Small molecules in raw sweet basil leaves (Ocimum basilicum)

Sweet basil from grocery stores was rinsed, and the edible leaves were chopped, freeze-dried and powdered before reverse-phase liquid chromatography–mass spectrometry in negative ion mode. Basil is a culinary herb of the mint family whose leaves are rich in phenolic compounds derived from caffeic acid.

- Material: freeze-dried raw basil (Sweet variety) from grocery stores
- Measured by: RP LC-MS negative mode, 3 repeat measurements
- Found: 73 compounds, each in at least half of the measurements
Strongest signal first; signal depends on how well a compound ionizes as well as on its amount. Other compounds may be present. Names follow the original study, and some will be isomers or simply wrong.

1. Citric acid
2. Aconitic acid
3. Histidine
4. Caffeic acid
5. Pantothenic acid
6. Pyroglutamic acid
7. 3-Hydroxydecanoic acid
8. Raffinose
9. Galactosylglycerol
10. N-Acetyltryptophan
11. FA 7:0
12. 4-Hydroxyphenyllactic acid
13. Kynurenic acid
14. Salidroside
15. Digalactosylglycerol (tentative)
16. 3,4-Dihydroxybenzoic acid
17. N6-Acetyllysine
18. 2-Aminoadipic acid
19. Salicylate glucoside
20. 4-Hydroxycinnamic acid
21. Methyl glucopyranoside
22. FA 6:0
23. 2-Methylcitric acid or Homocitric acid
24. FA 8:0
25. Butyric acid or Isobutyric acid
26. Rutin
27. Glycerol
28. SQMG 16:0 (tentative)
29. 3-Hydroxyoctanoic acid
30. Ferulic acid
31. LPG 16:0 (tentative)
32. FA 12:2 (tentative)
33. N-Acetylmethionine
34. DGMG 16:0 (tentative)
35. FA 14:2 (tentative)
36. FA 10:1 (tentative)
37. cis-Urocanic acid
38. Syringic acid
39. Phosphoethanolamine
40. Coniferin
41. N-Acetylphenylalanine
42. 4-Hydroxybenzoic acid
43. 3-Hydroxyhexanoic acid
44. Abscisic acid
45. O-Sulfotyrosine
46. 2-Hydroxyarachidic acid (tentative)
47. Thymine
48. Apigenin
49. 3-(3-Amino-3-carboxypropyl)uridine (tentative)
50. Jasmonic acid
51. Xanthosine
52. 3-Indoleglyoxylic acid
53. Octadecadienedioic acid (tentative)
54. Indole-3-carboxylic acid
55. 6-Oxopiperidine-2-carboxylic acid
56. N6-Carbamoylthreonyladenosine
57. Pantoic acid
58. N-Acetyltyrosine
59. 5,6-Dihydrouridine
60. Pinoresinol
61. LPA 18:2 (tentative)
62. S-Adenosylhomocysteine
63. Vanillic acid
64. FA 22:1
65. N-Acetylisoleucine [found in 2 of 3]
66. 3-Hydroxysebacic acid
67. FA 20:2
68. FMN
69. N-Acetylleucine [found in 2 of 3]
70. N-Acetylvaline
71. MG 16:0;O (tentative) [found in 2 of 3]
72. LPG 18:1 (tentative) [found in 2 of 3]
73. 2-Hydroxynervonic acid (tentative) [found in 2 of 3]

Caffeic acid ranks high, consistent with the caffeic-acid-derived phenolics such as rosmarinic acid for which basil is known, and the flavonol glycoside rutin is also detected. Galactosylglycerols and a sulfoquinovosyl monoacylglycerol point to breakdown of chloroplast membrane lipids in the leaf tissue.